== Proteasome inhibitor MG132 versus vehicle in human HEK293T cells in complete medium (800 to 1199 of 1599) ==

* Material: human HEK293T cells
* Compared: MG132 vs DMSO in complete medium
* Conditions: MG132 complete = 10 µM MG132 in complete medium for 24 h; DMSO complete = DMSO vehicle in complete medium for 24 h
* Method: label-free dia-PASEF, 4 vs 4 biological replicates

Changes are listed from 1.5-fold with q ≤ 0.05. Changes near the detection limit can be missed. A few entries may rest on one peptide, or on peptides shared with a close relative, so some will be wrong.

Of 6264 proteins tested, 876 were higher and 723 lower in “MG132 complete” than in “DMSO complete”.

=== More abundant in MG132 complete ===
* POTEB/POTEB2/POTEA/… [A0A0A6YYL3] — 2.1-fold, q=0.01
* C5orf22 [Q49AR2] — 2.1-fold, q=0.003
* CCNA2 [P20248] — 2.1-fold, q=0.003
* STARD3NL [O95772] — 2.1-fold, q=0.02
* FBXO11 [Q86XK2] — 2.1-fold, q=0.03
* RNF6 [Q9Y252] — 2.1-fold, q=0.004
* KLF5 [Q13887] — 2.1-fold, q=0.001
* ZNF503 [Q96F45] — 2.1-fold, q=0.0001
* PPARGC1B [Q86YN6] — 2.1-fold, q=0.008
* RLIM [Q9NVW2] — 2.1-fold, q=0.0007
* CFAP298 [P57076] — 2.1-fold, q=0.001
* SLIT2 [O94813] — 2.1-fold, q=0.0006
* CD63 [P08962] — 2.1-fold, q=0.005
* RMND5A [Q9H871] — 2.1-fold, q=0.003
* RHOT2 [Q8IXI1] — 2.1-fold, q=0.006
* CBY1 [Q9Y3M2] — 2.1-fold, q=0.002
* NDUFAF4 [Q9P032] — 2.1-fold, q=0.0005
* ANLN [Q9NQW6] — 2.1-fold, q=0.0007
* RAB10 [P61026] — 2.1-fold, q=0.005
* ECT2 [Q9H8V3] — 2.1-fold, q=0.007
* HRAS [P01112] — 2.1-fold, q=0.008
* KIF11 [P52732] — 2.1-fold, q=0.01
* CENPQ [Q7L2Z9] — 2.1-fold, q=0.002
* ATP1A3 [P13637] — 2.1-fold, q=0.05
* DLGAP5 [Q15398] — 2.1-fold, q=0.0002
* CDK5RAP2 [Q96SN8] — 2.1-fold, q=0.02
* TASOR2 [Q5VWN6] — 2.1-fold, q=0.02
* CYB5R3 [P00387] — 2.1-fold, q=0.005
* RAB6A [P20340] — 2.1-fold, q=0.01
* KRT18 [P05783] — 2.1-fold, q=0.002
* ZFP36L2 [P47974] — 2.1-fold, q=0.0002
* C1orf198 [Q9H425] — 2.1-fold, q=0.0002
* MBIP [Q9NS73] — 2.1-fold, q=0.002
* VPS25 [Q9BRG1] — 2-fold, q=0.0006
* ZNF275 [Q9NSD4] — 2-fold, q=0.001
* CCDC28B [Q9BUN5] — 2-fold, q=0.0005
* CCDC34 [Q96HJ3] — 2-fold, q=0.0006
* NUP133 [Q8WUM0] — 2-fold, q=0.004
* SKA1 [Q96BD8] — 2-fold, q=0.003
* ADAMTS1 [Q9UHI8] — 2-fold, q=0.04
* STMN3 [Q9NZ72] — 2-fold, q=0.0002
* RANGAP1 [P46060] — 2-fold, q=0.003
* NOL11 [Q9H8H0] — 2-fold, q=0.003
* MYSM1 [Q5VVJ2] — 2-fold, q=0.009
* SGO1 [Q5FBB7] — 2-fold, q=0.001
* PHF13 [Q86YI8] — 2-fold, q=0.01
* RRP36 [Q96EU6] — 2-fold, q=9e-05
* ATAD2 [Q6PL18] — 2-fold, q=0.0009
* ATP11C [Q8NB49] — 2-fold, q=0.01
* SMCR8 [Q8TEV9] — 2-fold, q=0.009
* VAMP7 [P51809] — 2-fold, q=0.003
* CRYZL1 [O95825] — 2-fold, q=0.003
* UBE4A [Q14139] — 2-fold, q=0.05
* NUF2 [Q9BZD4] — 2-fold, q=0.02
* FIRRM [Q9NSG2] — 2-fold, q=0.01
* DNAJA1 [P31689] — 2-fold, q=0.0003
* GCLM [P48507] — 2-fold, q=0.001
* KANSL3 [Q9P2N6] — 2-fold, q=0.01
* ARIH2 [O95376] — 2-fold, q=0.05
* MRPS26 [Q9BYN8] — 2-fold, q=0.01
* MACIR [Q96GV9] — 2-fold, q=0.001
* KPNA2 [P52292] — 2-fold, q=0.001
* TMEM33 [P57088] — 2-fold, q=0.03
* DDB1 [Q16531] — 2-fold, q=0.02
* ACTMAP [Q5BKX5] — 2-fold, q=0.05
* MORN2 [Q502X0] — 2-fold, q=0.01
* PPP4C [P60510] — 2-fold, q=0.01
* TSPAN6 [O43657] — 2-fold, q=0.03
* SPAG5 [Q96R06] — 2-fold, q=0.009
* PRC1 [O43663] — 2-fold, q=0.0001
* SPCS2 [Q15005] — 2-fold, q=0.02
* ITGAV [P06756] — 2-fold, q=0.02
* MED10 [Q9BTT4] — 2-fold, q=0.001
* TOPORS [Q9NS56] — 2-fold, q=0.02
* KIF1A [Q12756] — 2-fold, q=0.002
* HLA-C [P10321] — 2-fold, q=0.0007
* HSP90AA5P [Q58FG0] — 2-fold, q=0.04
* USP8 [P40818] — 2-fold, q=0.003
* SEZ6L2 [Q6UXD5] — 2-fold, q=0.02
* POR [P16435] — 2-fold, q=0.006
* RHOA [P61586] — 2-fold, q=0.0007
* KATNA1 [O75449] — 2-fold, q=0.03
* ASH1L [Q9NR48] — 2-fold, q=0.0007
* ZNHIT6 [Q9NWK9] — 2-fold, q=0.004
* N4BP2L2 [Q92802] — 2-fold, q=0.002
* TRAPPC2L [Q9UL33] — 1.9-fold, q=0.008
* ZBTB8OS [Q8IWT0] — 1.9-fold, q=0.05
* GRHL1 [Q9NZI5] — 1.9-fold, q=0.04
* TAF11 [Q15544] — 1.9-fold, q=0.007
* GRK2 [P25098] — 1.9-fold, q=0.03
* YPEL5 [P62699] — 1.9-fold, q=0.006
* DGCR2 [P98153] — 1.9-fold, q=0.02
* HSP90AA1 [P07900] — 1.9-fold, q=0.001
* HIF1AN [Q9NWT6] — 1.9-fold, q=0.002
* RPN1 [P04843] — 1.9-fold, q=0.02
* AUNIP [Q9H7T9] — 1.9-fold, q=0.0005
* OGA [O60502] — 1.9-fold, q=0.005
* FAM53C [Q9NYF3] — 1.9-fold, q=0.0008
* TSPYL2 [Q9H2G4] — 1.9-fold, q=0.01
* KDM1A [O60341] — 1.9-fold, q=0.008
* GAN [Q9H2C0] — 1.9-fold, q=0.02
* UFL1 [O94874] — 1.9-fold, q=0.008
* TIPIN [Q9BVW5] — 1.9-fold, q=0.0006
* TAF9 [Q16594] — 1.9-fold, q=0.002
* DESI2 [Q9BSY9] — 1.9-fold, q=0.02
* FAM13A [O94988] — 1.9-fold, q=0.05
* LAMC2 [Q13753] — 1.9-fold, q=0.05
* RAB5C [P51148] — 1.9-fold, q=0.007
* BIRC5 [O15392] — 1.9-fold, q=0.0006
* EFHD1 [Q9BUP0] — 1.9-fold, q=0.003
* CKS2 [P33552] — 1.9-fold, q=0.001
* MIER3 [Q7Z3K6] — 1.9-fold, q=0.0008
* ROBO1 [Q9Y6N7] — 1.9-fold, q=0.002
* UBE2G2 [P60604] — 1.9-fold, q=0.009
* ALKBH6 [Q3KRA9] — 1.9-fold, q=0.02
* CAVIN1 [Q6NZI2] — 1.9-fold, q=0.0006
* HSP90AB2P [Q58FF8] — 1.9-fold, q=0.004
* HAUS7 [Q99871] — 1.9-fold, q=0.002
* RRP9 [O43818] — 1.9-fold, q=0.02
* DNAJC6 [O75061] — 1.9-fold, q=0.004
* ELP2 [Q6IA86] — 1.9-fold, q=0.02
* RNF11 [Q9Y3C5] — 1.9-fold, q=0.03
* POLR2B [P30876] — 1.9-fold, q=0.007
* INCENP [Q9NQS7] — 1.9-fold, q=0.0007
* MDFIC [Q9P1T7] — 1.9-fold, q=0.003
* SOX18 [P35713] — 1.9-fold, q=0.001
* TSEN34 [Q9BSV6] — 1.9-fold, q=0.01
* ATP6V1E1 [P36543] — 1.9-fold, q=0.001
* RAB2A [P61019] — 1.9-fold, q=0.004
* TMED2 [Q15363] — 1.9-fold, q=0.02
* EDRF1 [Q3B7T1] — 1.9-fold, q=0.002
* MCM6 [Q14566] — 1.9-fold, q=0.005
* HDAC2 [Q92769] — 1.9-fold, q=0.004
* CHMP6 [Q96FZ7] — 1.9-fold, q=0.002
* POLR3C [Q9BUI4] — 1.9-fold, q=0.008
* MYC [P01106] — 1.9-fold, q=0.001
* KIF13B [Q9NQT8] — 1.9-fold, q=0.009
* ZC3H3 [Q8IXZ2] — 1.9-fold, q=0.02
* UBR4 [Q5T4S7] — 1.9-fold, q=0.01
* CCDC181 [Q5TID7] — 1.9-fold, q=0.02
* GNA11 [P29992] — 1.9-fold, q=0.05
* CCSAP [Q6IQ19] — 1.9-fold, q=0.02
* DLG5 [Q8TDM6] — 1.9-fold, q=0.03
* ZNF92 [Q03936] — 1.9-fold, q=0.02
* STIL [Q15468] — 1.9-fold, q=0.003
* RIOK2 [Q9BVS4] — 1.9-fold, q=0.02
* ARL14EP [Q8N8R7] — 1.9-fold, q=0.04
* BUB3 [O43684] — 1.9-fold, q=0.02
* IMPACT [Q9P2X3] — 1.9-fold, q=0.01
* MCPH1 [Q8NEM0] — 1.9-fold, q=0.0009
* CDKAL1 [Q5VV42] — 1.9-fold, q=0.02
* ASPM [Q8IZT6] — 1.9-fold, q=0.002
* GAS2L3 [Q86XJ1] — 1.9-fold, q=0.01
* NKIRAS2 [Q9NYR9] — 1.9-fold, q=0.008
* SCARB1 [Q8WTV0] — 1.9-fold, q=0.03
* GNB1 [P62873] — 1.9-fold, q=0.004
* TNFRSF10B [O14763] — 1.9-fold, q=0.002
* NUP188 [Q5SRE5] — 1.9-fold, q=0.02
* ZFAND3 [Q9H8U3] — 1.9-fold, q=0.001
* ARCN1 [P48444] — 1.9-fold, q=0.001
* MYNN [Q9NPC7] — 1.9-fold, q=0.004
* POLR3K [Q9Y2Y1] — 1.9-fold, q=0.0006
* DCAF7 [P61962] — 1.8-fold, q=0.02
* MCM7 [P33993] — 1.8-fold, q=0.002
* POLR2E [P19388] — 1.8-fold, q=0.006
* ASF1B [Q9NVP2] — 1.8-fold, q=0.007
* CTNNA1 [P35221] — 1.8-fold, q=0.006
* SFT2D2 [O95562] — 1.8-fold, q=0.03
* PIMREG [Q9BSJ6] — 1.8-fold, q=0.0005
* NUP155 [O75694] — 1.8-fold, q=0.02
* EXOC7 [Q9UPT5] — 1.8-fold, q=0.006
* ARL6IP1 [Q15041] — 1.8-fold, q=0.02
* PLCH1 [Q4KWH8] — 1.8-fold, q=0.02
* SEMA4C [Q9C0C4] — 1.8-fold, q=0.05
* ERLIN1 [O75477] — 1.8-fold, q=0.05
* FLNC [Q14315] — 1.8-fold, q=0.02
* SMC4 [Q9NTJ3] — 1.8-fold, q=0.03
* CNOT8 [Q9UFF9] — 1.8-fold, q=0.005
* STX17 [P56962] — 1.8-fold, q=0.04
* MSX1 [P28360] — 1.8-fold, q=0.04
* CRAMP1 [Q96RY5] — 1.8-fold, q=0.004
* PRKG1 [Q13976] — 1.8-fold, q=0.04
* DCAF13 [Q9NV06] — 1.8-fold, q=0.01
* MAT2A [P31153] — 1.8-fold, q=0.03
* SCCPDH [Q8NBX0] — 1.8-fold, q=0.03
* RTL10 [Q7L3V2] — 1.8-fold, q=0.003
* DNAJB12 [Q9NXW2] — 1.8-fold, q=0.006
* NUP85 [Q9BW27] — 1.8-fold, q=0.03
* FAM120B [Q96EK7] — 1.8-fold, q=0.05
* HAS1 [Q92839] — 1.8-fold, q=0.02
* ZSCAN25 [Q6NSZ9] — 1.8-fold, q=0.03
* PSMA4 [P25789] — 1.8-fold, q=0.009
* HSP90AB4P [Q58FF6] — 1.8-fold, q=0.006
* NAA50 [Q9GZZ1] — 1.8-fold, q=0.02
* RBBP8 [Q99708] — 1.8-fold, q=0.002
* TOMM70 [O94826] — 1.8-fold, q=0.03
* PSMD12 [O00232] — 1.8-fold, q=0.05
* RAB11B [Q15907] — 1.8-fold, q=0.002
* SGF29 [Q96ES7] — 1.8-fold, q=0.008
* CASP8AP2 [Q9UKL3] — 1.8-fold, q=0.002

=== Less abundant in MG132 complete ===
* IRS1 [P35568] — 1.7-fold, q=0.01
* NBN [O60934] — 1.7-fold, q=0.002
* COA6 [Q5JTJ3] — 1.7-fold, q=0.002
* EIF4EBP2 [Q13542] — 1.7-fold, q=0.002
* N4BP1 [O75113] — 1.7-fold, q=0.01
* MYCBP [Q99417] — 1.7-fold, q=0.02
* SRSF11 [Q05519] — 1.7-fold, q=0.004
* MAP4 [P27816] — 1.7-fold, q=0.001
* NHSL3 [Q9P206] — 1.7-fold, q=0.0009
* TUBGCP3 [Q96CW5] — 1.7-fold, q=0.04
* CBX2 [Q14781] — 1.7-fold, q=0.005
* FKBP1B [P68106] — 1.7-fold, q=0.003
* MGARP [Q8TDB4] — 1.7-fold, q=0.02
* PRRC2A [P48634] — 1.7-fold, q=0.0008
* ZNF609 [O15014] — 1.7-fold, q=0.002
* KMT2B [Q9UMN6] — 1.7-fold, q=0.02
* FAM136A [Q96C01] — 1.7-fold, q=0.002
* R3HDM1 [Q15032] — 1.7-fold, q=0.008
* ADD2 [P35612] — 1.7-fold, q=0.009
* PAXX [Q9BUH6] — 1.7-fold, q=0.008
* RSRC1 [Q96IZ7] — 1.7-fold, q=0.001
* PTPN12 [Q05209] — 1.7-fold, q=0.004
* DBNL [Q9UJU6] — 1.7-fold, q=0.001
* COX5B [P10606] — 1.7-fold, q=0.003
* NPC2 [P61916] — 1.7-fold, q=0.003
* SARNP [P82979] — 1.7-fold, q=0.0009
* ZC2HC1A [Q96GY0] — 1.7-fold, q=0.002
* URI1 [O94763] — 1.7-fold, q=0.003
* CDYL [Q9Y232] — 1.7-fold, q=0.002
* TMSB10 [P63313] — 1.7-fold, q=0.003
* PROSER3 [Q2NL68] — 1.7-fold, q=0.03
* ATP5PD [O75947] — 1.7-fold, q=0.001
* SSBP4 [Q9BWG4] — 1.7-fold, q=0.01
* TRERF1 [Q96PN7] — 1.7-fold, q=0.04
* SSH1 [Q8WYL5] — 1.7-fold, q=0.01
* FLYWCH2 [Q96CP2] — 1.7-fold, q=0.001
* UBQLN2 [Q9UHD9] — 1.7-fold, q=0.001
* GAA [P10253] — 1.7-fold, q=0.002
* CDH1 [P12830] — 1.7-fold, q=0.008
* CADM4 [Q8NFZ8] — 1.7-fold, q=0.007
* STON1 [Q9Y6Q2] — 1.7-fold, q=0.03
* IRAK1 [P51617] — 1.7-fold, q=0.04
* UBQLN4 [Q9NRR5] — 1.7-fold, q=0.002
* RABEP2 [Q9H5N1] — 1.7-fold, q=0.003
* H1-10 [Q92522] — 1.7-fold, q=0.0005
* ZNF280C [Q8ND82] — 1.7-fold, q=0.006
* KHSRP [Q92945] — 1.7-fold, q=0.001
* FAM107B [Q9H098] — 1.7-fold, q=0.002
* XAB2 [Q9HCS7] — 1.7-fold, q=0.007
* SH3BGRL3 [Q9H299] — 1.7-fold, q=0.001
* NOTCH2 [Q04721] — 1.7-fold, q=0.002
* ZC3H6 [P61129] — 1.7-fold, q=0.01
* ZNF346 [Q9UL40] — 1.7-fold, q=0.002
* MSI2 [Q96DH6] — 1.7-fold, q=0.003
* GRIPAP1 [Q4V328] — 1.7-fold, q=0.001
* HIRIP3 [Q9BW71] — 1.7-fold, q=0.001
* RABL6 [Q3YEC7] — 1.7-fold, q=0.03
* BCL9L [Q86UU0] — 1.7-fold, q=0.006
* BID [P55957] — 1.7-fold, q=0.003
* HSPA12A [O43301] — 1.7-fold, q=0.01
* STMN2 [Q93045] — 1.7-fold, q=0.0008
* ZNF185 [O15231] — 1.7-fold, q=0.01
* COX16 [Q9P0S2] — 1.7-fold, q=0.003
* NME2P1 [O60361] — 1.7-fold, q=0.04
* CAPN15 [O75808] — 1.7-fold, q=0.01
* MEPCE [Q7L2J0] — 1.7-fold, q=0.002
* BOD1 [Q96IK1] — 1.7-fold, q=0.006
* STX7 [O15400] — 1.7-fold, q=0.002
* SZRD1 [Q7Z422] — 1.7-fold, q=0.002
* PABIR2 [Q7Z309] — 1.7-fold, q=0.005
* CLCN3 [P51790] — 1.7-fold, q=0.01
* MIER1 [Q8N108] — 1.7-fold, q=0.01
* SNCB [Q16143] — 1.7-fold, q=0.03
* CRTC2 [Q53ET0] — 1.7-fold, q=0.001
* MPHOSPH6 [Q99547] — 1.7-fold, q=0.002
* NEK3 [P51956] — 1.7-fold, q=0.007
* PTBP2 [Q9UKA9] — 1.7-fold, q=0.01
* TRUB1 [Q8WWH5] — 1.7-fold, q=0.002
* INPP5F [Q9Y2H2] — 1.7-fold, q=0.02
* BSDC1 [Q9NW68] — 1.7-fold, q=0.006
* MRPL34 [Q9BQ48] — 1.7-fold, q=0.001
* HMGN5 [P82970] — 1.7-fold, q=0.002
* TIMM29 [Q9BSF4] — 1.7-fold, q=0.02
* TTC28 [Q96AY4] — 1.7-fold, q=0.02
* OCRL [Q01968] — 1.7-fold, q=0.004
* FGD1 [P98174] — 1.6-fold, q=0.03
* PDLIM3 [Q53GG5] — 1.6-fold, q=0.005
* RAD23B [P54727] — 1.6-fold, q=0.003
* ACTB [P60709] — 1.6-fold, q=0.02
* TPPP [O94811] — 1.6-fold, q=0.02
* LENG8 [Q96PV6] — 1.6-fold, q=0.003
* TAGLN3 [Q9UI15] — 1.6-fold, q=0.04
* RWDD1 [Q9H446] — 1.6-fold, q=0.002
* CWC15 [Q9P013] — 1.6-fold, q=0.002
* PDLIM7 [Q9NR12] — 1.6-fold, q=0.01
* RIPK2 [O43353] — 1.6-fold, q=0.008
* SLX4IP [Q5VYV7] — 1.6-fold, q=0.04
* NHP2 [Q9NX24] — 1.6-fold, q=0.002
* PLEKHA5 [Q9HAU0] — 1.6-fold, q=0.004
* BCR [P11274] — 1.6-fold, q=0.005
* MRPL54 [Q6P161] — 1.6-fold, q=0.002
* DPY30 [Q9C005] — 1.6-fold, q=0.003
* XPC [Q01831] — 1.6-fold, q=0.03
* UBR7 [Q8N806] — 1.6-fold, q=0.03
* TSC22D2 [O75157] — 1.6-fold, q=0.003
* PHPT1 [Q9NRX4] — 1.6-fold, q=0.03
* SMARCAL1 [Q9NZC9] — 1.6-fold, q=0.007
* SNAP29 [O95721] — 1.6-fold, q=0.003
* FAM120A [Q9NZB2] — 1.6-fold, q=0.008
* PIN4 [Q9Y237] — 1.6-fold, q=0.003
* SNRPD2 [P62316] — 1.6-fold, q=0.001
* ZHX2 [Q9Y6X8] — 1.6-fold, q=0.008
* CTU2 [Q2VPK5] — 1.6-fold, q=0.004
* MBNL1 [Q9NR56] — 1.6-fold, q=0.002
* PRDX5 [P30044] — 1.6-fold, q=0.01
* MRPL50 [Q8N5N7] — 1.6-fold, q=0.004
* ZSCAN30 [Q86W11] — 1.6-fold, q=0.01
* MFAP1 [P55081] — 1.6-fold, q=0.004
* IRF2BP1 [Q8IU81] — 1.6-fold, q=0.003
* WIPF1 [O43516] — 1.6-fold, q=0.005
* SP4 [Q02446] — 1.6-fold, q=0.004
* HMGA2 [P52926] — 1.6-fold, q=0.0008
* LIN28B [Q6ZN17] — 1.6-fold, q=0.002
* MORC3 [Q14149] — 1.6-fold, q=0.005
* SH3PXD2B [A1X283] — 1.6-fold, q=0.007
* SRP14 [P37108] — 1.6-fold, q=0.004
* HMGB1 [P09429] — 1.6-fold, q=0.001
* YAP1 [P46937] — 1.6-fold, q=0.004
* MARF1 [Q9Y4F3] — 1.6-fold, q=0.009
* ADGRL3 [Q9HAR2] — 1.6-fold, q=0.04
* AKT1S1 [Q96B36] — 1.6-fold, q=0.002
* PUM2 [Q8TB72] — 1.6-fold, q=0.006
* KLRG2 [A4D1S0] — 1.6-fold, q=0.003
* NCAM1 [P13591] — 1.6-fold, q=0.001
* UQCRFS1 [P47985] — 1.6-fold, q=0.004
* SPRY1 [O43609] — 1.6-fold, q=0.02
* ARHGEF1 [Q92888] — 1.6-fold, q=0.02
* BCL9 [O00512] — 1.6-fold, q=0.003
* HDGF [P51858] — 1.6-fold, q=0.003
* ZFAND2B [Q8WV99] — 1.6-fold, q=0.008
* LIG3 [P49916] — 1.6-fold, q=0.003
* COX6B1 [P14854] — 1.6-fold, q=0.02
* GAB1 [Q13480] — 1.6-fold, q=0.003
* MRTFB [Q9ULH7] — 1.6-fold, q=0.001
* LGALS1 [P09382] — 1.6-fold, q=0.003
* MRPL12 [P52815] — 1.6-fold, q=0.006
* CHMP4A [Q9BY43] — 1.6-fold, q=0.002
* PAIP2B [Q9ULR5] — 1.6-fold, q=0.003
* PPP1R11 [O60927] — 1.6-fold, q=0.007
* AK1 [P00568] — 1.6-fold, q=0.02
* ATF2 [P15336] — 1.6-fold, q=0.003
* ARPIN [Q7Z6K5] — 1.6-fold, q=0.003
* POGZ [Q7Z3K3] — 1.6-fold, q=0.003
* GRB10 [Q13322] — 1.6-fold, q=0.04
* PALM2AKAP2 [Q9Y2D5] — 1.6-fold, q=0.003
* POLR1G [O15446] — 1.6-fold, q=0.003
* COA4 [Q9NYJ1] — 1.6-fold, q=0.003
* ABLIM1 [O14639] — 1.6-fold, q=0.003
* SH3KBP1 [Q96B97] — 1.6-fold, q=0.004
* PDLIM5 [Q96HC4] — 1.6-fold, q=0.003
* RBM33 [Q96EV2] — 1.6-fold, q=0.003
* NBDY [A0A0U1RRE5] — 1.6-fold, q=0.04
* ATAT1 [Q5SQI0] — 1.6-fold, q=0.04
* DNAJB4 [Q9UDY4] — 1.6-fold, q=0.01
* KAT8 [Q9H7Z6] — 1.6-fold, q=0.008
* MIDEAS [Q6PJG2] — 1.6-fold, q=0.02
* PAK4 [O96013] — 1.6-fold, q=0.008
* XRN1 [Q8IZH2] — 1.6-fold, q=0.005
* NR3C1 [P04150] — 1.6-fold, q=0.01
* HNRNPD [Q14103] — 1.6-fold, q=0.004
* YY2 [O15391] — 1.6-fold, q=0.009
* MYL6 [P60660] — 1.6-fold, q=0.003
* NOL6 [Q9H6R4] — 1.6-fold, q=0.03
* BCAM [P50895] — 1.6-fold, q=0.01
* TAF4 [O00268] — 1.6-fold, q=0.02
* ORC2 [Q13416] — 1.6-fold, q=0.006
* NFYB [P25208] — 1.6-fold, q=0.02
* KHNYN [O15037] — 1.6-fold, q=0.03
* ARHGAP17 [Q68EM7] — 1.6-fold, q=0.006
* ADGRE5 [P48960] — 1.6-fold, q=0.005
* DCP1B [Q8IZD4] — 1.6-fold, q=0.01
* PPIL3 [Q9H2H8] — 1.6-fold, q=0.01
* RDH13 [Q8NBN7] — 1.6-fold, q=0.01
* RPLP1 [P05386] — 1.6-fold, q=0.01
* ARHGAP21 [Q5T5U3] — 1.6-fold, q=0.01
* DDAH1 [O94760] — 1.6-fold, q=0.004
* DENR [O43583] — 1.6-fold, q=0.001
* C9orf78 [Q9NZ63] — 1.6-fold, q=0.005
* NENF [Q9UMX5] — 1.6-fold, q=0.005
* TATDN2 [Q93075] — 1.6-fold, q=0.02
* PAPOLA [P51003] — 1.6-fold, q=0.003
* ASRGL1 [Q7L266] — 1.6-fold, q=0.005
* ZNF688 [P0C7X2] — 1.6-fold, q=0.01
* SNX12 [Q9UMY4] — 1.6-fold, q=0.01
* RNF113A [O15541] — 1.6-fold, q=0.004
* MDC1 [Q14676] — 1.6-fold, q=0.003
* PYURF [Q96I23] — 1.6-fold, q=0.03
* ARID3A [Q99856] — 1.6-fold, q=0.03
* RCN1 [Q15293] — 1.6-fold, q=0.003
* AEBP2 [Q6ZN18] — 1.6-fold, q=0.005